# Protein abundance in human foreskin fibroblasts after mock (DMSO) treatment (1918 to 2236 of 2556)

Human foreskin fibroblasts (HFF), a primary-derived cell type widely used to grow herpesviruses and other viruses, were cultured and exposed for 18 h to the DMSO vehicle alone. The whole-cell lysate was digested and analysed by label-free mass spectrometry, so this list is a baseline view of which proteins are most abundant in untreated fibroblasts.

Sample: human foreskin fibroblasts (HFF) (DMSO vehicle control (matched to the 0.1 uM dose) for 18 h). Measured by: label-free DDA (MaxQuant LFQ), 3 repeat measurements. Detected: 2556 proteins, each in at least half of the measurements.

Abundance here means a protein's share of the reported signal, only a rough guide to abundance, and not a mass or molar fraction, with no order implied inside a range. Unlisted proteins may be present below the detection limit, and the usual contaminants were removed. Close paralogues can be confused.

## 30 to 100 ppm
Symbol	Protein name
AAK1	AP2-associated protein kinase 1
AAMDC	Mth938 domain-containing protein
ABCC1	Multidrug resistance-associated protein 1
ABCC4	ATP-binding cassette sub-family C member 4
ABHD12	Lysophosphatidylserine lipase ABHD12
ACOT13	Acyl-coenzyme A thioesterase 13
ACOT9	Acyl-coenzyme A thioesterase 9, mitochondrial
ACOX1	Peroxisomal acyl-coenzyme A oxidase 1
ACOX3	Peroxisomal acyl-coenzyme A oxidase 3
ACP2	Lysosomal acid phosphatase
ACSL3	Fatty acid CoA ligase Acsl3
ACTR1B	Beta-centractin
ACY1	Aminoacylase-1
ADPRS	ADP-ribosylhydrolase ARH3
AK3	GTP:AMP phosphotransferase AK3, mitochondrial
AKT1	RAC-alpha serine/threonine-protein kinase
ALDH4A1	Delta-1-pyrroline-5-carboxylate dehydrogenase, mitochondrial
AMDHD2	N-acetylglucosamine-6-phosphate deacetylase
ANTXR2	Anthrax toxin receptor 2
APOL2	Apolipoprotein L2
ARFGAP1	ADP-ribosylation factor GTPase-activating protein 1
ARFGAP2	ADP-ribosylation factor GTPase-activating protein 2
ARHGEF17	Rho guanine nucleotide exchange factor 17
ARHGEF7	Rho guanine nucleotide exchange factor 7
ARL2	ADP-ribosylation factor-like protein 2
ARL6IP5	PRA1 family protein 3
ARMT1	Damage-control phosphatase ARMT1
ASAP1	Arf-GAP with SH3 domain, ANK repeat and PH domain-containing protein 1
ASCC3	Activating signal cointegrator 1 complex subunit 3
ASL	Argininosuccinate lyase
ATG3	Ubiquitin-like-conjugating enzyme ATG3
ATP5ME	ATP synthase F(0) complex subunit e, mitochondrial
ATP6AP2	Renin receptor
ATP6V0A1	V-type proton ATPase 116 kDa subunit a 1
BGN	Biglycan
CASK	Peripheral plasma membrane protein CASK
CASP3	Caspase-3
CCAR1	Cell division cycle and apoptosis regulator protein 1
CCDC22	Coiled-coil domain-containing protein 22
CCN2	CCN family member 2
CD2AP	CD2-associated protein
CDH11	Cadherin-11
CDK2	Cyclin-dependent kinase 2
CDK5RAP3	CDK5 regulatory subunit-associated protein 3
CHID1	Chitinase domain-containing protein 1
CHP1	Calcineurin B homologous protein 1
CIRBP	Cold-inducible RNA-binding protein
CLPX	ATP-dependent clpX-like chaperone, mitochondrial
CNOT2	CCR4-NOT transcription complex subunit 2
COBLL1	Cordon-bleu protein-like 1
COL4A1	Collagen alpha-1(IV) chain
COL4A2	Collagen alpha-2(IV) chain
COMMD1	COMM domain-containing protein 1
COMMD3	COMM domain-containing protein 3
COMMD4	COMM domain-containing protein 4
COMMD7	COMM domain-containing protein 7
CORO7	Coronin-7
CRELD2	Protein disulfide isomerase CRELD2
CSNK2A2	Casein kinase II subunit alpha'
CTBP2	C-terminal-binding protein 2
CTIF	CBP80/20-dependent translation initiation factor
CUL1	Cullin-1
CUL3	Cullin-3
DAG1	Dystroglycan 1
DAP3	Small ribosomal subunit protein mS29
DAPK3	Death-associated protein kinase 3
DCLK2	Serine/threonine-protein kinase DCLK2
DCPS	m7GpppX diphosphatase
DCTD	Deoxycytidylate deaminase
DCTN3	Dynactin subunit 3
DDR2	Discoidin domain-containing receptor 2
DDX3Y	ATP-dependent RNA helicase DDX3Y
DDX46	Probable ATP-dependent RNA helicase DDX46
DDX50	ATP-dependent RNA helicase DDX50
DENND10/DENND10P1	DENN domain-containing protein 10
DGKA	Diacylglycerol kinase alpha
DHCR24	Delta(24)-sterol reductase
DHRS7	Dehydrogenase/reductase SDR family member 7
DIAPH1	Protein diaphanous homolog 1
DLAT	Dihydrolipoyllysine-residue acetyltransferase component of pyruvate dehydrogenase complex, mitochondrial
DNAJB4	DnaJ homolog subfamily B member 4
DNAJC17	DnaJ homolog subfamily C member 17
DNAJC7	DnaJ homolog subfamily C member 7
DNASE2	Deoxyribonuclease-2-alpha
DPP9	Dipeptidyl peptidase 9
ECPAS	Proteasome adapter and scaffold protein ECM29
EHBP1L1	EH domain-binding protein 1-like protein 1
EIF1AD	Probable RNA-binding protein EIF1AD
EIF2B4	Translation initiation factor eIF2B subunit delta
EIF4E2	Eukaryotic translation initiation factor 4E type 2
ELN	Elastin
EOGT	EGF domain-specific O-linked N-acetylglucosamine transferase
EPHA2	Ephrin type-A receptor 2
ERC1	ELKS/Rab6-interacting/CAST family member 1
ERGIC3	Endoplasmic reticulum-Golgi intermediate compartment protein 3
ESYT2	Extended synaptotagmin-2
EXOC1	Exocyst complex component 1
EXOC3	Exocyst complex component 3
EXOC5	Exocyst complex component 5
FAM3C	Protein FAM3C
FDXR	NADPH:adrenodoxin oxidoreductase, mitochondrial
FNDC3A	Fibronectin type-III domain-containing protein 3A
FNDC3B	Fibronectin type III domain-containing protein 3B
FYCO1	FYVE and coiled-coil domain-containing protein 1
GALK1	Galactokinase
GALNS	N-acetylgalactosamine-6-sulfatase
GATD3	Glutamine amidotransferase-like class 1 domain-containing protein 3, mitochondrial
GGCT	Gamma-glutamylcyclotransferase
GLT8D2	Glycosyltransferase 8 domain-containing protein 2
GNAQ	Guanine nucleotide-binding protein G(q) subunit alpha
GOLGA2	Golgin subfamily A member 2
GOLGA4	Golgin subfamily A member 4
GPX4	Phospholipid hydroperoxide glutathione peroxidase GPX4
HMGCL	Hydroxymethylglutaryl-CoA lyase, mitochondrial
HMOX2	Heme oxygenase 2
HNRNPH2	Heterogeneous nuclear ribonucleoprotein H2
HOMER3	Homer protein homolog 3
HTRA1	Serine protease HTRA1
ICMT	Protein-S-isoprenylcysteine O-methyltransferase
IDH3B	Isocitrate dehydrogenase [NAD] subunit beta, mitochondrial
IDI1	Isopentenyl-diphosphate Delta-isomerase 1
IDUA	Alpha-L-iduronidase
IFI16	Gamma-interferon-inducible protein 16
IFT25	Intraflagellar transport protein 25 homolog
IFT27	Intraflagellar transport protein 27 homolog
IMPDH1	Inosine-5'-monophosphate dehydrogenase 1
IQGAP3	Ras GTPase-activating-like protein IQGAP3
ISOC2	Isochorismatase domain-containing protein 2
ISY1	Pre-mRNA-splicing factor ISY1 homolog
ITCH	E3 ubiquitin-protein ligase Itchy homolog
ITGA11	Integrin alpha-11
ITGA4	Integrin alpha-4
KIF23	Kinesin-like protein KIF23
KIF4A	Chromosome-associated kinesin KIF4A
LAMTOR2	Ragulator complex protein LAMTOR2
LAS1L	Ribosomal biogenesis protein LAS1L
LCMT1	Leucine carboxyl methyltransferase 1
LEMD3	Inner nuclear membrane protein Man1
LIMCH1	LIM and calponin homology domains-containing protein 1
LNPK	Endoplasmic reticulum junction formation protein lunapark
LOXL2	Lysyl oxidase homolog 2
LPCAT2	Lysophosphatidylcholine acyltransferase 2
LSM2	U6 snRNA-associated Sm-like protein LSm2
MAP1S	Microtubule-associated protein 1S
MAP2K3	Dual specificity mitogen-activated protein kinase kinase 3
MAP7D1	MAP7 domain-containing protein 1
MARK2	Serine/threonine-protein kinase MARK2
MCMBP	Mini-chromosome maintenance complex-binding protein
MCU	Calcium uniporter protein, mitochondrial
METAP1	Methionine aminopeptidase 1
MGAT1	Alpha-1,3-mannosyl-glycoprotein 2-beta-N-acetylglucosaminyltransferase
MIA3	Transport and Golgi organization protein 1 homolog
MICAL1	[F-actin]-monooxygenase MICAL1
MMS19	MMS19 nucleotide excision repair protein homolog
MPDU1	Mannose-P-dolichol utilization defect 1 protein
MPHOSPH10	U3 small nucleolar ribonucleoprotein protein MPP10
MRPS22	Small ribosomal subunit protein mS22
MRPS23	Small ribosomal subunit protein mS23
MSRA	Mitochondrial peptide methionine sulfoxide reductase
MTHFD2	Bifunctional methylenetetrahydrofolate dehydrogenase/cyclohydrolase, mitochondrial
MYO18A	Unconventional myosin-XVIIIa
NAE1	NEDD8-activating enzyme E1 regulatory subunit
NCOA5	Nuclear receptor coactivator 5
NDUFA2	NADH dehydrogenase [ubiquinone] 1 alpha subcomplex subunit 2
NDUFA7	NADH dehydrogenase [ubiquinone] 1 alpha subcomplex subunit 7
NDUFB1	NADH dehydrogenase [ubiquinone] 1 beta subcomplex subunit 1
NDUFC2	NADH dehydrogenase [ubiquinone] 1 subunit C2
NDUFS5	NADH dehydrogenase [ubiquinone] iron-sulfur protein 5
NDUFV1	NADH dehydrogenase [ubiquinone] flavoprotein 1, mitochondrial
NECAP2	Adaptin ear-binding coat-associated protein 2
NEDD4	E3 ubiquitin-protein ligase NEDD4
NENF	Neudesin
NIP7	60S ribosome subunit biogenesis protein NIP7 homolog
NIPSNAP2	Protein NipSnap homolog 2
NQO2	Ribosyldihydronicotinamide dehydrogenase [quinone]
NRDC	Nardilysin
NUMB	Protein numb homolog
NUP107	Nuclear pore complex protein Nup107
NUP153	Nuclear pore complex protein Nup153
NUP205	Nuclear pore complex protein Nup205
NUP43	Nucleoporin Nup43
NUP50	Nuclear pore complex protein Nup50
NUP98	Nuclear pore complex protein Nup98-Nup96
OPA1	Dynamin-like GTPase OPA1, mitochondrial
PACS1	Phosphofurin acidic cluster sorting protein 1
PARP4	Protein mono-ADP-ribosyltransferase PARP4
PBDC1	Protein PBDC1
PBXIP1	Pre-B-cell leukemia transcription factor-interacting protein 1
PDCL3	Phosducin-like protein 3
PDXDC1	Pyridoxal-dependent decarboxylase domain-containing protein 1
PDZD11	PDZ domain-containing protein 11
PFKM	ATP-dependent 6-phosphofructokinase, muscle type
PGP	Glycerol-3-phosphate phosphatase
PIGS	GPI-anchor transamidase component PIGS
PIN4	Peptidyl-prolyl cis-trans isomerase NIMA-interacting 4
PIP5K1A	Phosphatidylinositol 4-phosphate 5-kinase type-1 alpha
PLAA	Phospholipase A-2-activating protein
PLEKHO2	Pleckstrin homology domain-containing family O member 2
PLIN2	Perilipin-2
PMPCB	Mitochondrial-processing peptidase subunit beta
PNKP	Bifunctional polynucleotide phosphatase/kinase
PNPO	Pyridoxine-5'-phosphate oxidase
POLR2B	DNA-directed RNA polymerase II subunit RPB2
PPM1G	Protein phosphatase 1G
PPP1R14B	Protein phosphatase 1 regulatory subunit 14B
PPP1R8	Nuclear inhibitor of protein phosphatase 1
PPP1R9B	Neurabin-2
PPP3R1	Calcineurin subunit B type 1
PPP4R1	Serine/threonine-protein phosphatase 4 regulatory subunit 1
PRKAR2B	cAMP-dependent protein kinase type II-beta regulatory subunit
PRPF40A	Pre-mRNA-processing factor 40 homolog A
PRPF6	Pre-mRNA-processing factor 6
PRRX1	Paired mesoderm homeobox protein 1
PTCD3	Small ribosomal subunit protein mS39
PTPN1	Tyrosine-protein phosphatase non-receptor type 1
PTPN23	Tyrosine-protein phosphatase non-receptor type 23
PTPRK	Receptor-type tyrosine-protein phosphatase kappa
PYCARD	Apoptosis-associated speck-like protein containing a CARD
PYCR2	Pyrroline-5-carboxylate reductase 2
QRICH1	Transcriptional regulator QRICH1
RAB3GAP1	Rab3 GTPase-activating protein catalytic subunit
RAB3GAP2	Rab3 GTPase-activating protein non-catalytic subunit
RAB9A	Ras-related protein Rab-9A
RABGAP1	Rab GTPase-activating protein 1
RABGGTA	Geranylgeranyl transferase type-2 subunit alpha
RASA4/RASA4B	Ras GTPase-activating protein 4
RBM12	RNA-binding protein 12
RBX1	E3 ubiquitin-protein ligase RBX1
RCN2	Reticulocalbin-2
RECK	Reversion-inducing cysteine-rich protein with Kazal motifs
RING1	E3 ubiquitin-protein ligase RING1
RMDN1	Regulator of microtubule dynamics protein 1
ROCK1	Rho-associated protein kinase 1
RRAGC/RRAGD	Ras-related GTP-binding protein C
SACM1L	Phosphatidylinositol-3-phosphatase SAC1
SACS	Sacsin
SART1	U4/U6.U5 tri-snRNP-associated protein 1
SART3	Spliceosome associated factor 3, U4/U6 recycling protein
SCAMP1	Secretory carrier-associated membrane protein 1
SCAMP2	Secretory carrier-associated membrane protein 2
SCIN	Scinderin
SCRIB	Protein scribble homolog
SEC24B	Protein transport protein Sec24B
SELENBP1	Methanethiol oxidase
SEPTIN10	Septin-10
SGSH	N-sulphoglucosamine sulphohydrolase
SLAIN2	SLAIN motif-containing protein 2
SLC25A1	Tricarboxylate transport protein, mitochondrial
SLC2A1	Solute carrier family 2, facilitated glucose transporter member 1
SLC6A6	Sodium- and chloride-dependent taurine transporter
SMAP1	Stromal membrane-associated protein 1
SMARCA5	SWI/SNF-related matrix-associated actin-dependent regulator of chromatin subfamily A member 5
SMARCC2	SWI/SNF complex subunit SMARCC2
SMC3	Structural maintenance of chromosomes protein 3
SNTB2	Beta-2-syntrophin
SNW1	SNW domain-containing protein 1
SNX4	Sorting nexin-4
SNX5	Sorting nexin-5
SOAT1	Sterol O-acyltransferase 1
SPECC1	Cytospin-B
SPPL2A	Signal peptide peptidase-like 2A
SREK1	Splicing regulatory glutamine/lysine-rich protein 1
SRGAP1	SLIT-ROBO Rho GTPase-activating protein 1
SRPRA	Signal recognition particle receptor subunit alpha
STAT2	Signal transducer and activator of transcription 2
STIM1	Stromal interaction molecule 1
STING1	Stimulator of interferon genes protein
STK3	Serine/threonine-protein kinase 3
STUB1	E3 ubiquitin-protein ligase CHIP
STXBP3	Syntaxin-binding protein 3
SUPT5H	Transcription elongation factor SPT5
SUPT6H	Transcription elongation factor SPT6
SYNJ2BP	Synaptojanin-2-binding protein
TAPBP	Tapasin
TBC1D22A	TBC1 domain family member 22A
TCEA1	Transcription elongation factor A protein 1
TCF25	Ribosome quality control complex subunit TCF25
THUMPD1	THUMP domain-containing protein 1
TIA1	Cytotoxic granule associated RNA binding protein TIA1
TJP2	Tight junction protein 2
TLN2	Talin-2
TM9SF4	Transmembrane 9 superfamily member 4
TMED1	Transmembrane emp24 domain-containing protein 1
TMEM11	Transmembrane protein 11, mitochondrial
TMEM119	Transmembrane protein 119
TMF1	TATA element modulatory factor
TOP2B	DNA topoisomerase 2-beta
TP53RK	EKC/KEOPS complex subunit TP53RK
TPX2	Targeting protein for Xklp2
TRADD	Tumor necrosis factor receptor type 1-associated DEATH domain protein
TRAP1	Heat shock protein 75 kDa, mitochondrial
TRIP10	Cdc42-interacting protein 4
TRIP13	Pachytene checkpoint protein 2 homolog
TRIP4	Activating signal cointegrator 1
TTC9C	Tetratricopeptide repeat protein 9C
TUBG1/TUBG2	Tubulin gamma-1 chain
TXNDC9	Thioredoxin domain-containing protein 9
UBE4B	Ubiquitin conjugation factor E4 B
UBFD1	Ubiquitin domain-containing protein UBFD1
UGGT2	UDP-glucose:glycoprotein glucosyltransferase 2
UHRF1	E3 ubiquitin-protein ligase UHRF1
USP10	Ubiquitin carboxyl-terminal hydrolase 10
USP39	Ubiquitin carboxyl-terminal hydrolase 39
VAT1L	Synaptic vesicle membrane protein VAT-1 homolog-like
VPS26B	Vacuolar protein sorting-associated protein 26B
WASF2	Actin-binding protein WASF2
WASHC5	WASH complex subunit 5
WASL	Actin nucleation-promoting factor WASL
WDR12	Ribosome biogenesis protein WDR12
WDR26	WD repeat-containing protein 26
WDR43	WD repeat-containing protein 43
WDR44	WD repeat-containing protein 44
WDR82	WD repeat-containing protein 82
XPOT	Exportin-T
YIPF5	Protein YIPF5
YTHDF2	YTH domain-containing family protein 2
ZFR	Zinc finger RNA-binding protein
ZNF326	DBIRD complex subunit ZNF326
ZPR1	Zinc finger protein ZPR1